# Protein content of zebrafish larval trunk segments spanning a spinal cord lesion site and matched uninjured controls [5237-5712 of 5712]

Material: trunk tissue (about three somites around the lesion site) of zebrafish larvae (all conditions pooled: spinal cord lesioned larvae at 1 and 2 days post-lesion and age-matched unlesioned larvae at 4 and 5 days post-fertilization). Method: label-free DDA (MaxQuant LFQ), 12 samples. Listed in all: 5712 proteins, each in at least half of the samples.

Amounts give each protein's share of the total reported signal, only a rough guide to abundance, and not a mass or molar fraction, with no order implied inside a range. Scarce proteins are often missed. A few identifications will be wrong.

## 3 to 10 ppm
gene,protein_name
A0A0R4IRZ1,Uncharacterized protein
A0A2R8Q5M5,PH_14 domain-containing protein
A0A2R8QRG0,Uncharacterized protein
a1cf,Apobec1 complementation factor
aaas,"Achalasia, adrenocortical insufficiency, alacrimia"
abcb8,Mitochondrial potassium channel ATP-binding subunit
abi3bpb,"ABI family, member 3 (NESH)-binding protein b"
abraxas2,"Abraxas 2, BRISC complex subunit"
acap2,"ArfGAP with coiled-coil, ankyrin repeat and PH domains 2"
acot9.2,"Acyl-CoA thioesterase 9, tandem duplicate 2"
acp6,"Acid phosphatase 6, lysophosphatidic"
adnpa,Activity-dependent neuroprotective protein a
ahsa1a,"AHA1, activator of heat shock protein ATPase homolog 1a"
akr1a1a,Aldo-keto reductase family 1 member A1-A
AL954696.1,NOP9 nucleolar protein
alg5,ALG5 dolichyl-phosphate beta-glucosyltransferase
alg9,Mannosyltransferase
alkbh7,AlkB homolog 7
alpi.1,Alkaline phosphatase
ankrd22,Ankyrin repeat domain 22
ano5a,Anoctamin
aox1,Aldehyde oxidase 6
ap1s1,AP complex subunit sigma
ap3b2,AP-3 complex subunit beta
arg2,Arginase
arhgap10,Rho GTPase-activating protein 10
arid1ab,AT-rich interactive domain 1Ab (SWI-like)
arid4a,AT-rich interactive domain 4A (RBP1-like)
arih2,RBR-type E3 ubiquitin transferase
asmtl,Acetylserotonin O-methyltransferase-like
asrgl1,Isoaspartyl peptidase/L-asparaginase
atp5s,Distal membrane arm assembly complex 2-like
aup1,Lipid droplet-regulating VLDL assembly factor AUP1
aven,"Apoptosis, caspase activation inhibitor"
baiap2l1a,BAR/IMD domain-containing adaptor protein 2-like 1a
bco2a,Beta-carotene oxygenase 2a
bicd2,Bicaudal D homolog 2 (Drosophila)
bloc1s1,"Biogenesis of lysosomal organelles complex-1, subunit 1"
brd7,Bromodomain-containing 7
bsdc1,BSD domain-containing protein 1
btaf1,"BTAF1 RNA polymerase II, B-TFIID transcription factor-associated"
btk,Tyrosine-protein kinase
c17h14orf159,D-glutamate cyclase
c2cd2,C2 calcium-dependent domain-containing 2
c3a.6,"Complement component c3a, duplicate 6"
c6,C6 protein
ca4b,Carbonic anhydrase
CABZ01020840.1,Apoptosis facilitator Bcl-2-like protein 14
calcoco2,Calcium-binding and coiled-coil domain 2
cant1b,Calcium-activated nucleotidase 1b
capsla,Calcyphosine-like a
carmil1,Capping protein regulator and myosin 1 linker 1
casp20,"Caspase 20, apoptosis-related cysteine peptidase"
ccdc22,Coiled-coil domain-containing protein 22
ccdc93,Coiled-coil domain-containing 93
cd276,CD276 molecule
cdc16,Cell division cycle 16 homolog (S. cerevisiae)
cdc42ep5,CDC42 effector protein (Rho GTPase-binding) 5
cdk8,Cyclin-dependent kinase 8
cfap20,Cilia- and flagella-associated protein 20
chchd1,Coiled-coil-helix-coiled-coil-helix domain-containing 1
chd8,Chromodomain-helicase-DNA-binding protein 8
chmp7,Charged multivesicular body protein 7
cnbpb,"CCHC-type zinc finger, nucleic acid-binding protein b"
cog4,Conserved oligomeric Golgi complex subunit 4
cog7,Component of oligomeric golgi complex 7
col18a1b,Collagen type XVIII alpha 1 chain b
col4a1,"Collagen, type IV, alpha 1"
commd4,COMM domain-containing 4
commd6,COMM domain-containing 6
comtd1,Catechol-O-methyltransferase domain-containing 1
coro1b,Coronin
coro2a,Coronin
cpn1,"Carboxypeptidase N, polypeptide 1"
cpsf3l,Integrator complex subunit 11
CR848706.1,Acyl-CoA synthetase family member 3
cthrc1a,Collagen triple helix repeat-containing 1a
cyb5r2,NADH-cytochrome b5 reductase 2
cybb,"Cytochrome b-245, beta polypeptide (chronic granulomatous disease)"
cyp2aa11,"Cytochrome P450, family 2, subfamily AA, polypeptide 11"
cyp2ae1,"Cytochrome P450, family 2, subfamily AE, polypeptide 1"
cyp2p9,"Cytochrome P450, family 2, subfamily P, polypeptide 9"
cyp51,Lanosterol 14-alpha demethylase
dcun1d1,DCN1-like protein
ddx31,RNA helicase
ddx47,DEAD (Asp-Glu-Ala-Asp) box polypeptide 47
ddx51,ATP-dependent RNA helicase DDX51
dfna5b,"Deafness, autosomal dominant 5"
dhrs7,Dehydrogenase/reductase (SDR family) member 7
dnajc25,"DnaJ (Hsp40) homolog, subfamily C, member 25"
dnase1l1,Deoxyribonuclease
dpcd,Protein DPCD
dpf2l,"D4, zinc and double PHD fingers family 2,-like"
dync1i2b,"Dynein, cytoplasmic 1, intermediate chain 2b"
edc3,Enhancer of mRNA-decapping protein 3
eef1akmt2,EEF1A lysine methyltransferase 2
efemp2a,EGF-containing fibulin extracellular matrix protein 2a
efr3a,EFR3 homolog A (S. cerevisiae)
ehbp1,EH domain-binding protein 1
eif1ad,Probable RNA-binding protein EIF1AD
eif2d,Eukaryotic translation initiation factor 2D
eif4enif1,Eukaryotic translation initiation factor 4E nuclear import factor 1
eloa,Elongin A
entpd5b,Ectonucleoside triphosphate diphosphohydrolase 5b
epb41l5,Erythrocyte membrane protein band 4.1-like 5
epdr1,Ependymin related protein 1
erbb2,Receptor protein-tyrosine kinase
ergic2,Endoplasmic reticulum-Golgi intermediate compartment protein 2
exosc1,Exosome component 1
f10,Coagulation factor X
fabp7b,Brain-type fatty acid-binding protein b
fam120a,Family with sequence similarity 120A
fam129ab,Niban apoptosis regulator 1b
fam129ba,Niban apoptosis regulator 2a
fam83h,Protein FAM83H
farp1,"FERM, RhoGEF (ARHGEF) and pleckstrin domain protein 1 (chondrocyte-derived)"
fasn,Fatty acid synthase
fb49g10,Uncharacterized protein LOC436695
fkbp5,Peptidylprolyl isomerase
flad1,FAD synthase
foxo3b,Forkhead box O3b
foxp1a,Forkhead box P1a
foxred1,FAD-dependent oxidoreductase domain-containing 1
ftsj1,FtsJ RNA 2-O-methyltransferase 1
fuca1.2,Alpha-L-fucosidase
fynb,Tyrosine-protein kinase fynb
gabpb2b,GA-binding protein transcription factor subunit beta 2b
galnt6,Polypeptide N-acetylgalactosaminyltransferase
gatad2b,GATA zinc finger domain-containing 2B
glra1,Glycine receptor subunit alphaZ1
glsa,Glutaminase a
gnaia,"Guanine nucleotide-binding protein (G protein), alpha-inhibiting activity polypeptide a"
gne,Glucosamine (UDP-N-acetyl)-2-epimerase/N-acetylmannosamine kinase
gsto1,Glutathione S-transferase omega 1
gtpbp10,GTP-binding protein 10
hck,Tyrosine-protein kinase
hdac4,Histone deacetylase
hexa,Beta-hexosaminidase
histh1l3,Histone H1
hmgcs1,3-hydroxy-3-methylglutaryl coenzyme A synthase
hvcn1,Voltage-gated hydrogen channel 1
hyi,Putative hydroxypyruvate isomerase
icmt,Protein-S-isoprenylcysteine O-methyltransferase
ift20,Intraflagellar transport protein 20 homolog
igsf3,"Immunoglobulin superfamily, member 3"
im:7138819,Carboxypeptidase N subunit 2 precursor
ing4,Inhibitor of growth protein
ints1,Integrator complex subunit 1
ints12,Integrator complex subunit 12
ints3,Integrator complex subunit 3
ireb2,Iron-responsive element-binding protein 2
irg1l,"Immunoresponsive gene 1,-like"
isca1,"Iron-sulfur cluster assembly 1 homolog, mitochondrial"
itpk1b,Inositol-tetrakisphosphate 1-kinase b
itsn2b,Intersectin 2b
ivns1abpb,Influenza virus NS1A-binding protein homolog B
jak1,Tyrosine-protein kinase JAK1
kank3,KN motif and ankyrin repeat domains 3
kat5a,K(lysine) acetyltransferase 5a
kdsr,3-dehydrosphinganine reductase
kin,Kin17 DNA and RNA-binding protein
kpna2,Importin subunit alpha
lage3,L antigen family member 3
larp7,La-related protein 7
lcmt1,Leucine carboxyl methyltransferase 1
lcn15,Lipocalin 15
lmod1a,Leiomodin 1a (smooth muscle)
lmtk2,Lemur tyrosine kinase 2
LOC100330077,RUN and FYVE domain-containing 1
LOC100331248,RAB3A-interacting protein (rabin3)-like 1
LOC100536657,"Adhesion G protein-coupled receptor E5b, duplicate 3"
LOC553505,ATP-dependent RNA helicase DHX29
LOC555361,Villin-like
LOC557250,Microtubule-associated tumor suppressor 1b
LOC568883,AMP-binding domain-containing protein
LOC571912,TatD DNase domain containing 3
lrch3,Leucine-rich repeats and calponin homology (CH) domain-containing 3
lrrc8da,Leucine-rich repeat-containing 8 VRAC subunit Da
lsm6,"LSM6 homolog, U6 small nuclear RNA and mRNA degradation-associated"
maco1b/Maco1a,Macoilin-2
map1ab,Microtubule-associated protein 1Ab
mapk9,Mitogen-activated protein kinase
mapkap1,MAPK-associated protein 1
mecr,"Enoyl-[acyl-carrier-protein] reductase, mitochondrial"
med21,Mediator of RNA polymerase II transcription subunit 21
med24,Mediator of RNA polymerase II transcription subunit 24
mettl1,tRNA (guanine-N(7)-)-methyltransferase
mgea5,O-GlcNAcase
mkrn2,E3 ubiquitin-protein ligase makorin-2
mmaa,Metabolism of cobalamin-associated A
mob2b,MOB kinase activator 2b
mov10b.1,Putative helicase mov-10-B.1
mpp7,MAGUK p55 subfamily member 7
mprip,Myosin phosphatase Rho-interacting protein
mrgbp,MRG/MORF4L-binding protein
mrps24,Small ribosomal subunit protein uS3m
mtif2,Mitochondrial translational initiation factor 2
mvb12a,Multivesicular body subunit 12A
ncanb,Neurocan b
ndufaf5,"Arginine-hydroxylase NDUFAF5, mitochondrial"
nfkb1,Nuclear factor of kappa light polypeptide gene enhancer in B-cells 1
nfya,Nfya protein
ngfrb,Nerve growth factor receptor b
nr2c2ap,Nuclear receptor 2C2-associated protein
nsdhl,NAD(P)-dependent steroid dehydrogenase-like
nsmaf,Neutral sphingomyelinase (N-SMase) activation-associated factor
nsrp1,Nuclear speckle splicing regulatory protein 1
ntm,Neurotrimin
nubpl,Nucleotide-binding protein-like
nudcd2,NudC domain-containing 2
nvl,Nuclear VCP-like
pak2b,Non-specific serine/threonine protein kinase
pank4,Pantothenate kinase 4 (inactive)
pbx2,Pbxy homeodomain protein
pcf11,PCF11 cleavage and polyadenylation factor subunit
pcm1,Pericentriolar material 1
pecam1,Platelet/endothelial cell adhesion molecule 1
phldb1b,"Pleckstrin homology-like domain, family B, member 1b"
phospho2,"Phosphatase, orphan 2"
pigt,"Phosphatidylinositol glycan anchor biosynthesis, class T"
pipox,Pipecolic acid oxidase
pkhd1l1,Polycystic kidney and hepatic disease 1 (autosomal recessive)-like 1
pla2g7,Platelet-activating factor acetylhydrolase
plcg1,Phosphoinositide phospholipase C
plscr3a,Phospholipid scramblase
pnkp,Polynucleotide kinase 3-phosphatase
pola1,DNA polymerase
polr3b,DNA-directed RNA polymerase subunit beta
polrmt,DNA-directed RNA polymerase
ppox,Protoporphyrinogen oxidase
ppp1cc,Serine/threonine-protein phosphatase
ppp1r10,"Protein phosphatase 1, regulatory subunit 10"
ppp4r1,"Protein phosphatase 4, regulatory subunit 1"
prdm2b,"PR domain-containing 2, with ZNF domain b"
prim1,DNA primase
prkcbb,Protein kinase C beta type
prkcbp1l,"Protein kinase C-binding protein 1,-like"
prpf38b,Pre-mRNA-splicing factor 38B
psmc3ip,PSMC3-interacting protein
psmf1,Proteasome inhibitor subunit 1
ptgdsb,Lipocalin-type prostaglandin D synthase-like protein
ptp4a3,Protein tyrosine phosphatase 4A3a
ptpn13,Tyrosine-protein phosphatase non-receptor type 13
ptprc,Protein tyrosine phosphatase receptor type C
pxdn,Peroxidasin
pxmp2,Peroxisomal membrane protein 2
qtrt2,Queuine tRNA-ribosyltransferase accessory subunit 2
rab5b,"RAB5B, member RAS oncogene family"
rabgef1,RAB guanine nucleotide exchange factor (GEF) 1
rabl3,Rab-like protein 3
ralgapb,Ral GTPase-activating protein non-catalytic subunit beta
ranbp10,Ran-binding protein 10
rapgef1b,Rap guanine nucleotide exchange factor (GEF) 1b
rars2,"Arginyl-tRNA synthetase 2, mitochondrial"
rbm5,RNA-binding motif protein 5
rc3h1,Ring finger and CCCH-type domains 1a
rcor3,REST corepressor 3
rdh1,Retinol dehydrogenase 1
renbp,Renin-binding protein
rfk,Riboflavin kinase
rimklb,Beta-citrylglutamate synthase B
ripk1l,"Receptor (TNFRSF)-interacting serine-threonine kinase 1,-like"
rnaseh2b,"Ribonuclease H2, subunit B"
saal1,Protein saal1
sall4,Spalt-like transcription factor 4
sat2b,Spermidine/spermine N1-acetyltransferase family member 2b
scamp2l,Secretory carrier-associated membrane protein
scin,Scinderin
selenoo1,"Protein adenylyltransferase SelO-1, mitochondrial"
setdb1a,Histone-lysine N-methyltransferase SETDB1-A
sh3d19,SH3 domain-containing 19
sh3glb1b,SH3-domain GRB2-like endophilin B1b
si:busm1-211o13.10,Uncharacterized protein LOC678627
si:ch211-133n4.4,Si:ch211-133n4.4
si:ch211-152p11.4,Novel protein similar to vertebrate regulator of G-protein signalling family
si:ch211-173a9.6,Si:ch211-173a9.6
si:ch211-199o1.2,
si:ch211-202f5.3,Si:ch211-202f5.3
si:ch211-207j7.2,
si:ch211-215p11.3,
si:ch211-241e1.3,Si:ch211-241e1.3
si:ch211-79l20.4,Vir-like m6A methyltransferase-associated
si:ch73-194h10.2,
si:ch73-265h17.1,
si:dkey-103e21.5,"Caspase 22, apoptosis-related cysteine peptidase"
si:dkey-12j5.1,Si:dkey-12j5.1
si:dkey-211e20.10,Phospholipid-transporting ATPase
si:dkey-27m7.4,Si:dkey-27m7.4
si:dkey-28n18.9,Si:dkey-28n18.9
si:dkey-36g24.3,"Coenzyme Q8A, genome duplicate b"
si:dkey-38p12.3,Si:dkey-38p12.3
si:dkey-5i3.5,Si:dkey-5i3.5
si:dkey-8k3.2,Complement 4B (Chido blood group)
si:dkeyp-82a1.6,Si:dkeyp-82a1.6
ska2,SKA complex subunit 2
slc12a3,Solute carrier family 12 member 3
slc12a4,Solute carrier family 12 member 4
slc1a5,Amino acid transporter
slc27a2b,long-chain-fatty-acid--CoA ligase
slc38a10,Solute carrier family 38 member 10
smpdl3a,Acid sphingomyelinase-like phosphodiesterase
smtnl,"Smoothelin,-like"
snap23.2,Synaptosomal-associated protein
snapin,SNARE-associated protein Snapin
soul2,Heme-binding protein soul2
spag1a,Sperm-associated antigen 1A
sqstm1,Sequestosome 1
srpk1a,SRSF protein kinase 1a
srr,L-serine ammonia-lyase
st3gal2l,"ST3 beta-galactoside alpha-2,3-sialyltransferase 8"
stab1,FEEL-1
stard5,StAR-related lipid transfer (START) domain-containing 5
stk11,Serine/threonine kinase 11
stub1,STIP1 homology and U-Box-containing protein 1
stx5a,Syntaxin 5A
syk,Tyrosine-protein kinase
taok1a,TAO kinase 1a
tbc1d15,"TBC1 domain family, member 15"
tbk1,TANK-binding kinase 1
tdg.1,Tdg protein
tfip11,Tuftelin-interacting protein 11
tgfb1a,Transforming growth factor beta
tgfbr3,"Transforming growth factor, beta receptor III"
thada,THADA armadillo repeat-containing
thbs3a,Thrombospondin-3a
tigara,"Probable fructose-2,6-bisphosphatase TIGAR A"
tmed4,Transmembrane p24-trafficking protein 4
tmprss4a,Transmembrane serine protease 4a
tp53i3,Tumor protein p53 inducible protein 3
trabd,TraB domain-containing
trappc12,Trafficking protein particle complex 12
trappc13,Trafficking protein particle complex subunit 13
trim63a,Tripartite motif-containing 63a
trmt61a,tRNA (adenine(58)-N(1))-methyltransferase catalytic subunit TRMT61A
trnt1,"CCA tRNA nucleotidyltransferase 1, mitochondrial"
trove2,"Ro60, Y RNA-binding protein"
trpm4a,"Transient receptor potential cation channel, subfamily M, member 4a"
txlng,Taxilin gamma
ube2q2,Ubiquitin-conjugating enzyme E2Q family member 2
ugt5c3,UDP-glucuronosyltransferase
use1,Vesicle transport protein USE1
usf1,Upstream transcription factor 1
utp25,U3 small nucleolar RNA-associated protein 25 homolog
uxt,"Ubiquitously-expressed, prefoldin-like chaperone"
vamp4,Vamp4 protein
vcpip1,Valosin-containing protein (p97)/p47 complex-interacting protein 1
vps18,Vacuolar protein sorting-associated protein 18 homolog
vps39,VPS39 subunit of HOPS complex
vps41,Vacuolar protein sorting-associated protein 41 homolog
vwa1,von Willebrand factor A domain-containing protein 1
washc5,WASH complex subunit 5
wdr70,WD repeat domain 70
wdr89,WD repeat domain 89
xpo4,Exportin-4
xrcc4,X-ray repair-complementing defective repair in Chinese hamster cells 4
yju2,Splicing factor YJU2
yrk,Tyrosine-protein kinase
zdhhc17,Palmitoyltransferase ZDHHC17
zfr2,Zinc finger RNA-binding protein 2
zfyve1,"Zinc finger, FYVE domain-containing 1"
zgc:101783,Uncharacterized protein isoform X2
zgc:110046,Translocase of inner mitochondrial membrane 29
zgc:136333,Uncharacterized protein isoform X1
zgc:153990,Uncharacterized protein LOC768125
zgc:171759,Histone H2B
zgc:174259,Thyroxine-binding globulin
zgc:194224,
zgc:63882,Multiple myeloma tumor-associated protein 2
zgc:65997,Uncharacterized protein LOC794398
znf330,Zinc finger protein 330

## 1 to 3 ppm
symbol,name
aak1a,AP2-associated kinase 1a
ampd3a,AMP deaminase
apoob,MICOS complex subunit
bag4,BCL2-associated athanogene 4
c8a,"Complement component 8, alpha polypeptide"
cabz01076234.2,Cabz01076234.2
chaf1a,Chromatin assembly factor 1 subunit A
cox8a,Cytochrome c oxidase subunit 8A
CR753886.1,AIG1-type G domain-containing protein
cyp2aa3,"Cytochrome P450, family 2, subfamily AA, polypeptide 3"
dgcr14,Ess-2-splicing factor homolog
dhx16,DEAH (Asp-Glu-Ala-His) box polypeptide 16
dnlz,DNL-type zinc finger protein
dtx3la,E3 ubiquitin-protein ligase
ela2,Elastase 2
elmo1,"Engulfment and Cell motility 1 (Ced-12 homolog, C. elegans)"
esrra,Estrogen-related receptor alpha
eya4,Eyes absent homolog
faah2a,Fatty-acid amide hydrolase 2-A
fam110c,Family with sequence similarity 110 member C
fbxl6,Histone H2A
fc23c09,Wu:fc23c09
fmnl1a,Formin-like 1a
glb1l,"Galactosidase, beta 1-like"
gnl3l,FLJ10613-like
gpaa1,Glycosylphosphatidylinositol anchor attachment 1
ints4,Integrator complex subunit 4
ipo13a,Importin-13
itpka,Kinase
itpr2,"Inositol 1,4,5-trisphosphate receptor, type 2"
kif3a,Kinesin-like protein
kti12,Protein KTI12 homolog
LOC100149852,Importin subunit alpha
lonp2,"Lon protease homolog 2, peroxisomal"
map3k7,Mitogen-activated protein kinase kinase kinase 7
mapk11,Mitogen-activated protein kinase
med23,Mediator of RNA polymerase II transcription subunit 23
mmp9,Matrix metallopeptidase 9
mov10a,Mov10 RISC complex RNA helicase a
mpeg1.1,"Macrophage-expressed 1, tandem duplicate 1"
mthfr,Methylenetetrahydrofolate reductase
mto1,Mitochondrial tRNA translation optimization 1
myo15b,Myosin XVB
nedd4l,NEDD4-like E3 ubiquitin protein ligase
pank2,Pantothenate kinase 2
pla2g6,"Phospholipase A2, group VI (cytosolic, calcium-independent)"
ppil4,Peptidyl-prolyl cis-trans isomerase
ppp1r21,Protein phosphatase 1 regulatory subunit 21
prkd2,Protein kinase D2
prkdc,"Protein kinase, DNA-activated, catalytic subunit"
prpf4ba,Pre-mRNA-processing factor 4Ba
psip1a,PC4 and SFRS1-interacting protein 1a
ralaa,Rala protein
rbm7,RNA-binding protein 7
rreb1a,Ras-responsive element-binding protein 1a
samd4a,Sterile alpha motif domain-containing 4A
sec24b,"SEC24 homolog B, COPII coat complex component"
setd7,Histone-lysine N-methyltransferase SETD7
si:ch211-138a11.5,"N-acetyltransferase 16,-like"
si:ch211-147m6.1,Si:ch211-147m6.1
si:ch73-173p19.1,Si:ch73-173p19.1
si:dkey-183c16.7,Acyl-CoA thioesterase 18
si:dkey-24l11.2,Si:dkey-24l11.2
si:dkey-38l22.2,Si:dkey-38l22.2
si:dkey-43i4.1,Cordon-bleu WH2 repeat protein-like 1a
si:dkeyp-104h9.5,Si:dkeyp-104h9.5
si:dkeyp-27c8.2,Si:dkeyp-27c8.2
si:dkeyp-69c1.6,BUD13 homolog
slc12a9,Solute carrier family 12 member 9
slc33a1,Solute carrier family 33 member 1
slc6a1b,Transporter
sntb1,"Syntrophin, basic 1"
snx15,Sorting nexin 15
swap70a,Switching B cell complex subunit SWAP70a
taf10,Transcription initiation factor TFIID subunit 10
tbc1d1,"TBC1 (tre-2/USP6, BUB2, cdc16) domain family, member 1"
tcf25,Transcription factor 25 (basic helix-loop-helix)
tfdp1a,"Transcription factor Dp-1, a"
thbs4a,Thrombospondin 4a
timm17b,Mitochondrial import inner membrane translocase subunit TIM17
tnfaip2a,"Tumor necrosis factor, alpha-induced protein 2a"
tnni1b,"Troponin I type 1b (skeletal, slow)"
trim33,E3 ubiquitin-protein ligase TRIM33
trmt1,tRNA methyltransferase 1
ttc27,Tetratricopeptide repeat domain 27
ube4a,"Ubiquitination factor E4A (UFD2 homolog, yeast)"
uck2b,Uridine-cytidine kinase 2-B
upf2,Uncharacterized protein
vars2,"Valyl-tRNA synthetase 2, mitochondrial"
vgf,VGF nerve growth factor-inducible
vwa9,Integrator complex subunit 14
wbscr22,BUD23 rRNA methyltransferase and ribosome maturation factor
wu:fb94c06,Uncharacterized protein LOC550591
wu:fc93h12,Wu:fc93h12
xdh,Xanthine dehydrogenase
xpot,Exportin-T
zftraf1,Zinc finger TRAF-type-containing protein 1
zgc:103559,
zgc:103670,Kinesin-like protein
zgc:66022,Mitochondrial fission factor homolog B
zgc:77784,Zgc:77784

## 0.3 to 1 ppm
gene_name,description
abcc2,"ATP-binding cassette, sub-family C (CFTR/MRP), member 2"
med25,Mediator of RNA polymerase II transcription subunit 25
pnpla6,Patatin-like phospholipase domain-containing 6
si:dkey-122a22.2,Si:dkey-122a22.2
wdr81,WD repeat-containing protein 81